## LDBPK_060730, C2 domain-containing protein in Leishmania donovani

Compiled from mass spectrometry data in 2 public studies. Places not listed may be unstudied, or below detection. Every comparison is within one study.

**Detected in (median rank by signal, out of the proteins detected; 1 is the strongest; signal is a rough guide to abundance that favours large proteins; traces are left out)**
cultured cells | rank 2600 of 5800 (2 studies, 2200 to 3100)

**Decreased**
24 h putrescine starvation vs putrescine-supplemented 0 h [Leishmania donovani ornithine decarboxylase deletion (del-odc) promastigotes]: 1.3-fold (n=3)
48 h putrescine starvation vs putrescine-supplemented 0 h [Leishmania donovani ornithine decarboxylase deletion (del-odc) promastigotes]: 1.4-fold (n=3)